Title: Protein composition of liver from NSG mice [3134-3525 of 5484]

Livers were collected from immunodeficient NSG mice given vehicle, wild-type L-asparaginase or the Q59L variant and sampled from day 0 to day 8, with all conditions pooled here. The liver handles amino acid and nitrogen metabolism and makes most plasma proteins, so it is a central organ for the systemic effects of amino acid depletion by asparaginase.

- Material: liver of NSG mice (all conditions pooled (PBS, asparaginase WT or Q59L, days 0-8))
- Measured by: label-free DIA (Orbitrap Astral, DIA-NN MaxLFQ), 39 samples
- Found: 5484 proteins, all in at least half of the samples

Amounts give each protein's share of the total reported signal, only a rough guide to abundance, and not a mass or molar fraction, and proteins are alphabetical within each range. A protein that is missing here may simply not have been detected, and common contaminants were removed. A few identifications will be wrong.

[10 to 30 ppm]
AP2-associated protein kinase 1 (Aak1); ATP-binding cassette sub-family C member 3 (Abcc3); Palmitoyl-protein thioesterase ABHD10, mitochondrial (Abhd10); Phospholipase ABHD3 (Abhd3); Monoacylglycerol lipase ABHD6 (Abhd6); Acyl-coenzyme A thioesterase 8 (Acot8); Acyl-coenzyme A synthetase ACSM2, mitochondrial (Acsm2); Disintegrin and metalloproteinase domain-containing protein 10 (Adam10); AFG1-like ATPase (Afg1l); Arf-GAP domain and FG repeat-containing protein 2 (Agfg2); Agrin (Agrn); Protein ELYS (Ahctf1); Ankyrin-3 (Ank3); Ankyrin repeat and LEM domain-containing protein 2 (Ankle2); Apolipoprotein A-V (Apoa5); Rho GTPase-activating protein 5 (Arhgap5); Rho guanine nucleotide exchange factor 10-like protein (Arhgef10l); AT-rich interactive domain-containing protein 1A (Arid1a); E3 ubiquitin-protein ligase ARIH1 (Arih1); Splicing regulator ARVCF (Arvcf); Atlastin-2 (Atl2); Sodium/potassium-transporting ATPase subunit beta-3 (Atp1b3); Plasma membrane calcium-transporting ATPase 1 (Atp2b1); ATPase inhibitor, mitochondrial (Atp5if1).
V-type proton ATPase subunit S1 (Atp6ap1); Uncharacterized protein C1orf122 homolog (B1ARW8); BAG family molecular chaperone regulator 1 (Bag1); Tyrosine-protein kinase BAZ1B (Baz1b); Basal cell adhesion molecule (Bcam); Breast cancer anti-estrogen resistance protein 1 (Bcar1); Pre-mRNA-splicing factor SPF27 (Bcas2); BCAS3 microtubule associated cell migration factor (Bcas3); B-cell lymphoma/leukemia 10 (Bcl10); B-cell CLL/lymphoma 7 protein family member C (Bcl7c); Protein bicaudal D homolog 2 (Bicd2); UPF0696 protein C11orf68 homolog (Bles03); Biogenesis of lysosome-related organelles complex 1 subunit 5 (Bloc1s5); Biorientation of chromosomes in cell division protein 1-like 1 (Bod1l); Bromodomain-containing protein 7 (Brd7); Protein BRICK1 (Brk1); Complement C1q subcomponent subunit A (C1qa); Complement component C7 (C7); Voltage-dependent calcium channel subunit alpha-2/delta-3 (Cacna2d3); Calmodulin-regulated spectrin-associated protein 3 (Camsap3); Soluble calcium-activated nucleotidase 1 (Cant1); Calpain-2 catalytic subunit (Capn2); Coiled-coil domain-containing protein 12 (Ccdc12); Coiled-coil domain-containing protein 25 (Ccdc25).
Coiled-coil domain-containing protein 86 (Ccdc86); T-complex protein 1 subunit zeta-2 (Cct6b); Cell surface hyaluronidase (Cemip2); Ceramide transfer protein (Cert1); Centrin-3 (Cetn3); Charged multivesicular body protein 7 (Chmp7); Cytosolic iron-sulfur assembly component 2A (Ciao2a); CLIP-associating protein 2 (Clasp2); Chloride channel protein 2 (Clcn2); Centlein (Cntln); Conserved oligomeric Golgi complex subunit 1 (Cog1); COMM domain-containing protein 10 (Commd10); COMM domain-containing protein 9 (Commd9); COP9 signalosome complex subunit 8 (Cops8); Ubiquinone biosynthesis O-methyltransferase, mitochondrial (Coq3); Cytochrome c oxidase assembly protein COX19 (Cox19); C-reactive protein (Crp); CREB-regulated transcription coactivator 1 (Crtc1); Casein kinase I isoform alpha (Csnk1a1); Casein kinase I isoform delta (Csnk1d); Cleavage stimulation factor subunit 1 (Cstf1); CTP synthase 1 (Ctps1); RNA polymerase-associated protein CTR9 homolog (Ctr9); Spliceosome-associated protein CWC15 homolog (Cwc15).
Cytochrome P450, family 4, subfamily f, polypeptide 17 (Cyp4f17); 7-alpha-hydroxycholest-4-en-3-one 12-alpha-hydroxylase (Cyp8b1); Cytohesin-1 (Cyth1); Death-associated protein kinase 2 (Dapk2); Drebrin (Dbn1); dCTP pyrophosphatase 1 (Dctpp1); DET1- and DDB1-associated protein 1 (Dda1); DDRGK domain-containing protein 1 (Ddrgk1); DENN domain-containing protein 4C (Dennd4c); Short-chain dehydrogenase/reductase 3 (Dhrs3); Pre-mRNA-splicing factor ATP-dependent RNA helicase DHX16 (Dhx16); ATP-dependent RNA helicase DHX29 (Dhx29); DnaJ homolog subfamily C member 7 (Dnajc7); DnaJ homolog subfamily C member 8 (Dnajc8); DnaJ homolog subfamily C member 9 (Dnajc9); DNA (cytosine-5)-methyltransferase 1 (Dnmt1); Dihydropyrimidinase-related protein 3 (Dpysl3); Dystonin (Dst); Dual specificity protein phosphatase 3 (Dusp3); Segment polarity protein dishevelled homolog DVL-3 (Dvl3); Eukaryotic translation initiation factor 2 subunit 3, Y-linked (Eif2s3y); Elongator complex protein 1 (Elp1); Elongator complex protein 2 (Elp2); Ribosomal RNA small subunit methyltransferase NEP1 (Emg1).
Ectonucleotide pyrophosphatase/phosphodiesterase family member 1 (Enpp1); Band 4.1-like protein 1 (Epb41l1); Endoplasmic reticulum-Golgi intermediate compartment protein 1 (Ergic1); Endoplasmic reticulum-Golgi intermediate compartment protein 3 (Ergic3); Extended synaptotagmin-2 (Esyt2); Exocyst complex component 1 (Exoc1); Exosome complex component RRP43 (Exosc8); Coagulation factor V (F5); Coagulation factor IX (F9); Fatty acid-binding protein, brain (Fabp7); Acyl-CoA (8-3)-desaturase (Fads1); Protein FAM162A (Fam162a); Family with sequence similarity 98, member C (Fam98c); Phenylalanine--tRNA ligase, mitochondrial (Fars2); Fibulin-1 (Fbln1); F-box only protein 6 (Fbxo6); FHF complex subunit HOOK interacting protein 2A (Fhip2a); Peptidyl-prolyl cis-trans isomerase FKBP7 (Fkbp7); Flotillin-1 (Flot1); Formin-like protein 1 (Fmnl1); Fragile X messenger ribonucleoprotein 1 (Fmr1); Ketosamine-3-kinase (Fn3krp); Glutamate carboxypeptidase 2 (Folh1); Fucose-1-phosphate guanylyltransferase (Fpgt).
Retrovirus-related Env polyprotein from Fv-4 locus (Fv4); N-acetylgalactosamine kinase (Galk2); GTP cyclohydrolase 1 (Gch1); GTPase IMAP family member GIMD1 (Gimd1); Golgin subfamily A member 5 (Golga5); Golgin subfamily A member 7 (Golga7); Golgi reassembly-stacking protein 1 (Gorasp1); Glycerol-3-phosphate acyltransferase 4 (Gpat4); G-protein coupled receptor family C group 5 member C (Gprc5c); G-protein-signaling modulator 3 (Gpsm3); Growth factor receptor-bound protein 7 (Grb7); Guanylate cyclase soluble subunit beta-1 (Gucy1b1); HEAT repeat-containing protein 3 (Heatr3); E3 ubiquitin-protein ligase HECTD1 (Hectd1); 3'-5' exoribonuclease HELZ2 (Helz2); Protein HGH1 homolog (Hgh1); Huntingtin-interacting protein 1 (Hip1); Hexokinase-1 (Hk1); Porphobilinogen deaminase (Hmbs); Heterogeneous nuclear ribonucleoprotein H3 (Hnrnph3); Hippocalcin-like protein 1 (Hpcal1); 15-hydroxyprostaglandin dehydrogenase [NAD(+)] (Hpgd); Heat shock factor-binding protein 1 (Hsbp1); Heat shock-related 70 kDa protein 2 (Hspa2).
Cation-independent mannose-6-phosphate receptor (Igf2r); Pro-interleukin-16 (Il16); Insulin receptor (Insr); Probable E3 ubiquitin-protein ligase IRF2BPL (Irf2bpl); Inositol 1,4,5-trisphosphate-gated calcium channel ITPR1 (Itpr1); Inositol 1,4,5-trisphosphate-gated calcium channel ITPR2 (Itpr2); Protein IWS1 homolog (Iws1); JmjC domain-containing protein 8 (Jmjd8); Potassium channel tetramerisation domain containing 17 (Kctd17); 3-ketodihydrosphingosine reductase (Kdsr); Kinesin light chain 1 (Klc1); Laminin subunit gamma-1 (Lamc1); Delta(14)-sterol reductase LBR (Lbr); LETM1 domain-containing protein 1 (Letmd1); Galectin-8 (Lgals8); Phospholysine phosphohistidine inorganic pyrophosphate phosphatase (Lhpp); Leukemia inhibitory factor receptor (Lifr); VIP36-like protein (Lman2l); Endoplasmic reticulum junction formation protein lunapark (Lnpk); Acyl-CoA:lysophosphatidylglycerol acyltransferase 1 (Lpgat1); Protein LSM14 homolog B (Lsm14b); U6 snRNA-associated Sm-like protein LSm4 (Lsm4); Lymphocyte-specific protein 1 (Lsp1); Leucine zipper protein 1 (Luzp1).
Leucine zipper transcription factor-like protein 1 (Lztfl1); E3 ubiquitin-protein transferase MAEA (Maea); Microtubule-associated protein tau (Mapt); Serine/threonine-protein kinase MARK2 (Mark2); Mannan-binding lectin serine protease 2 (Masp2); Methionine adenosyltransferase 2 subunit beta (Mat2b); Cell surface glycoprotein MUC18 (Mcam); Induced myeloid leukemia cell differentiation protein Mcl-1 homolog (Mcl1); 7SK snRNA methylphosphate capping enzyme (Mepce); Methyltransferase like 27 (Mettl27); Sucrase-isomaltase, intestinal (Mgam); Misshapen-like kinase 1 (Mink1); Protein MON2 homolog (Mon2); Multiple PDZ domain protein (Mpdz); Large ribosomal subunit protein uL14m (Mrpl14); Large ribosomal subunit protein bL17m (Mrpl17); Large ribosomal subunit protein bL20m (Mrpl20); Large ribosomal subunit protein uL23m (Mrpl23); Large ribosomal subunit protein mL55 (Mrpl55); Small ribosomal subunit protein bS21m (Mrps21); Small ribosomal subunit protein mS33 (Mrps33); Small ribosomal subunit protein mS35 (Mrps35); Small ribosomal subunit protein uS7m (Mrps7); mRNA turnover protein 4 homolog (Mrto4).
RNA-binding protein Musashi homolog 2 (Msi2); Monofunctional C1-tetrahydrofolate synthase, mitochondrial (Mthfd1l); NADH-ubiquinone oxidoreductase chain 5 (Mtnd5); Serine/threonine-protein kinase mTOR (Mtor); Poly(A) RNA polymerase, mitochondrial (Mtpap); Exosome RNA helicase MTR4 (Mtrex); NAD kinase (Nadk); Neuroblastoma amplified sequence (Nbas); Nuclear cap-binding protein subunit 1 (Ncbp1); Nck-associated protein 1 (Nckap1); NADH dehydrogenase [ubiquinone] 1 beta subcomplex subunit 6 (Ndufb6); Adaptin ear-binding coat-associated protein 2 (Necap2); Serine/threonine-protein kinase Nek9 (Nek9); Negative elongation factor D (Nelfcd); Nestin (Nes); Sialidase-1 (Neu1); Nuclear factor 1 C-type (Nfic); Nicotinamide/nicotinic acid mononucleotide adenylyltransferase 1 (Nmnat1); Nucleolar complex protein 4 homolog (Noc4l); U3 small nucleolar RNA-associated protein NOL7 (Nol7); Nucleoporin 205 (Nup205); OTU domain-containing protein 4 (Otud4); Esterase OVCA2 (Ovca2); Oxidoreductase NAD-binding domain-containing protein 1 (Oxnad1).
P2X purinoceptor 4 (P2rx4); Pantothenate kinase 2, mitochondrial (Pank2); Probable proline--tRNA ligase, mitochondrial (Pars2); Protein piccolo (Pclo); Phosphatidylcholine transfer protein (Pctp); [Pyruvate dehydrogenase (acetyl-transferring)] kinase isozyme 2, mitochondrial (Pdk2); Sister chromatid cohesion protein PDS5 homolog B (Pds5b); Protein pelota homolog (Pelo); Pescadillo homolog (Pes1); Peroxisomal ATPase PEX6 (Pex6); Peroxisomal targeting signal 2 receptor (Pex7); Geranylgeranyl transferase type-1 subunit beta (Pggt1b); 5-phosphohydroxy-L-lysine phospho-lyase (Phykpl); Phosphatidylinositol 4-kinase alpha (Pi4ka); Phosphatidylinositol 3-kinase regulatory subunit alpha (Pik3r1); Serine/threonine-protein kinase N2 (Pkn2); 85/88 kDa calcium-independent phospholipase A2 (Pla2g6); Pleckstrin homology domain-containing family F member 1 (Plekhf1); Pleckstrin homology domain-containing family O member 2 (Plekho2); Multifunctional procollagen lysine hydroxylase and glycosyltransferase LH3 (Plod3); Phospholipid phosphatase 3 (Plpp3); Protein O-glucosyltransferase 1 (Poglut1); DNA-directed RNA polymerases I and III subunit RPAC1 (Polr1c); DNA-directed RNA polymerase II subunit RPB2 (Polr2b).
DNA-directed RNA polymerases I, II, and III subunit RPABC1 (Polr2e); Amidophosphoribosyltransferase (Ppat); Peptidyl-prolyl cis-trans isomerase E (Ppie); Peptidyl-prolyl cis-trans isomerase-like 1 (Ppil1); Peptidyl-prolyl cis-trans isomerase-like 3 (Ppil3); Inositol hexakisphosphate and diphosphoinositol-pentakisphosphate kinase 2 (Ppip5k2); Serine/threonine-protein phosphatase 1 regulatory subunit 10 (Ppp1r10); Phostensin (Ppp1r18); Nuclear inhibitor of protein phosphatase 1 (Ppp1r8); Serine/threonine-protein phosphatase 4 catalytic subunit (Ppp4c); Interferon-inducible double-stranded RNA-dependent protein kinase activator A (Prkra); Prospero homeobox protein 1 (Prox1); U4/U6 small nuclear ribonucleoprotein Prp4 (Prpf4); Phosphoribosyl pyrophosphate synthase-associated protein 2 (Prpsap2); Exopolyphosphatase PRUNE1 (Prune1); Proteasome subunit beta type-9 (Psmb9); 26S proteasome non-ATPase regulatory subunit 10 (Psmd10); Receptor-type tyrosine-protein phosphatase kappa (Ptprk); Pumilio homolog 1 (Pum1); Uncharacterized protein FLJ45252 homolog (Q6PIU9); UPF0235 protein C15orf40 homolog (Q9CRC3); Ras-related protein Rab-4A (Rab4a); Rab-like protein 3 (Rabl3); Ran-binding protein 10 (Ranbp10).
E3 ubiquitin-protein ligase RBBP6 (Rbbp6); RNA-binding protein 5 (Rbm5); RNA binding motif protein 6 (Rbm6); Protein RCC2 (Rcc2); All-trans-retinol 13,14-reductase (Retsat); Mitochondrial Rho GTPase 2 (Rhot2); Rab-interacting lysosomal protein (Rilp); E3 ubiquitin-protein ligase RNF14 (Rnf14); E3 ubiquitin-protein ligase RNF25 (Rnf25); E3 ubiquitin-protein ligase BRE1B (Rnf40); Rho-associated protein kinase 2 (Rock2); Large ribosomal subunit protein eL19 (Rpl19); Ribosomal protein eL22-like 1 (Rpl22l1); Active regulator of SIRT1 (Rps19bp1); Ribosomal RNA processing protein 1 homolog A (Rrp1); RRP15-like protein (Rrp15); Ribosomal L1 domain-containing protein 1 (Rsl1d1); RWD domain-containing protein 4 (Rwdd4); Protein S100-A16 (S100a16); Scaffold attachment factor B1 (Safb); Serine--tRNA ligase, mitochondrial (Sars2); SR-related CTD-associated factor 11 (Scaf11); Protein SCO2 homolog, mitochondrial (Sco2); SCY1-like protein 2 (Scyl2).
Nucleoporin SEH1 (Seh1l); Protein sel-1 homolog 1 (Sel1l); Septin-10 (Septin10); Septin-4 (Septin4); Serine (or cysteine) peptidase inhibitor, clade A, member 3I (Serpina3i); Splicing factor 3B subunit 5 (Sf3b5); Sideroflexin-5 (Sfxn5); SH2B adapter protein 1 (Sh2b1); SH3 and multiple ankyrin repeat domains protein 3 (Shank3); SHC-transforming protein 1 (Shc1); Sigma non-opioid intracellular receptor 1 (Sigmar1); Solute carrier family 25 member 16 (Slc25a16); Solute carrier family 25 member 45 (Slc25a45); Proton-coupled zinc antiporter SLC30A1 (Slc30a1); Amino acid transporter heavy chain SLC3A2 (Slc3a2); Probable RNA polymerase II nuclear localization protein SLC7A6OS (Slc7a6os); Stromal membrane-associated protein 1 (Smap1); SWI/SNF-related matrix-associated actin-dependent regulator of chromatin subfamily A member 5 (Smarca5); SWI/SNF-related matrix-associated actin-dependent regulator of chromatin subfamily E member 1 (Smarce1); SPARC-related modular calcium-binding protein 1 (Smoc1); Sphingomyelin phosphodiesterase (Smpd1); WD40 repeat-containing protein SMU1 (Smu1); SNF-related serine/threonine-protein kinase (Snrk); U5 small nuclear ribonucleoprotein 40 kDa protein (Snrnp40).
Beta-2-syntrophin (Sntb2); Sorting nexin-12 (Snx12); Sperm-associated antigen 7 (Spag7); Serine/arginine repetitive matrix protein 1 (Srrm1); Serine/arginine-rich splicing factor 2 (Srsf2); Stabilin-2 (Stab2); Signal-transducing adaptor protein 2 (Stap2); StAR-related lipid transfer protein 7, mitochondrial (Stard7); Serine/threonine-protein kinase 24 (Stk24); Syntaxin-18 (Stx18); Surfeit locus protein 6 (Surf6); Transforming acidic coiled-coil-containing protein 2 (Tacc2); Deoxyribonuclease TATDN1 (Tatdn1); TBC1 domain family member 15 (Tbc1d15); TBC1 domain family member 17 (Tbc1d17); Transducin beta-like protein 2 (Tbl2); Transducin beta-like protein 3 (Tbl3); V-type proton ATPase subunit a (Tcirg1); Dimethyladenosine transferase 1, mitochondrial (Tfb1m); Transcription factor EB (Tfeb); Transferrin receptor protein 2 (Tfr2); THO complex subunit 1 (Thoc1); Mitochondrial import inner membrane translocase subunit Tim10 (Timm10); Complex I assembly factor TIMMDC1, mitochondrial (Timmdc1).
Transmembrane and coiled-coil domains protein 2 (Tmcc2); Calcium load-activated calcium channel (Tmco1); Transmembrane protein 135 (Tmem135); Transmembrane protein 43 (Tmem43); TOM1-like protein 1 (Tom1l1); TOM1-like protein 2 (Tom1l2); Trafficking protein particle complex subunit 4 (Trappc4); Trafficking protein particle complex 8 (Trappc8); TP53-regulated inhibitor of apoptosis 1 (Triap1); Tripartite motif-containing protein 2 (Trim2); E3 ubiquitin-protein ligase TRIM56 (Trim56); Cdc42-interacting protein 4 (Trip10); E3 ubiquitin-protein ligase TRIP12 (Trip12); tRNA methyltransferase 10 homolog C (Trmt10c); non-specific serine/threonine protein kinase (Trp53rka); Tetratricopeptide repeat protein 19, mitochondrial (Ttc19); Tetratricopeptide repeat protein 32 (Ttc32); Tubulin beta-3 chain (Tubb3); Tuftelin (Tuft1); Terminal uridylyltransferase 7 (Tut7); Thioredoxin domain-containing protein 9 (Txndc9); Ubiquitin-like modifier-activating enzyme 6 (Uba6); Ubiquitin-like modifier-activating enzyme 7 (Uba7); Ubiquitin-associated protein 2 (Ubap2).
Ubiquitin-conjugating enzyme E2 A (Ube2a); Ubiquitin conjugation factor E4 A (Ube4a); Ubiquilin-4 (Ubqln4); UDP-glucuronosyltransferase 3A1 (Ugt3a1); Protein unc-45 homolog A (Unc45a); Ubiquinol-cytochrome c reductase complex assembly factor 2 (Uqcc2); Unconventional prefoldin RPB5 interactor (Uri1); Uroporphyrinogen-III synthase (Uros); Ubiquitin carboxyl-terminal hydrolase 24 (Usp24); Ubiquitin carboxyl-terminal hydrolase 39 (Usp39); Ubiquitin carboxyl-terminal hydrolase 8 (Usp8); Protein VAC14 homolog (Vac14); Vasodilator-stimulated phosphoprotein (Vasp); Vacuolar protein sorting-associated protein 28 homolog (Vps28); VPS35 endosomal protein-sorting factor-like (Vps35l); Vacuolar protein sorting-associated protein VTA1 homolog (Vta1); WASH complex subunit 1 (Washc1); WD repeat and FYVE domain-containing protein 1 (Wdfy1); WD repeat-containing protein 26 (Wdr26); WD repeat-containing protein 44 (Wdr44); WD repeat domain phosphoinositide-interacting protein 4 (Wdr45); WD repeat-containing protein 48 (Wdr48); Methylosome protein WDR77 (Wdr77); WD repeat-containing protein 91 (Wdr91).
Pre-mRNA-splicing regulator WTAP (Wtap); Protein YIPF4 (Yipf4); Zinc finger and BTB domain-containing protein 20 (Zbtb20); Zinc finger CCCH domain-containing protein 4 (Zc3h4); Palmitoyltransferase ZDHHC5 (Zdhhc5); Zinc finger FYVE domain-containing protein 1 (Zfyve1); NFX1-type zinc finger-containing protein 1 (Znfx1); Zinc finger Ran-binding domain-containing protein 2 (Zranb2).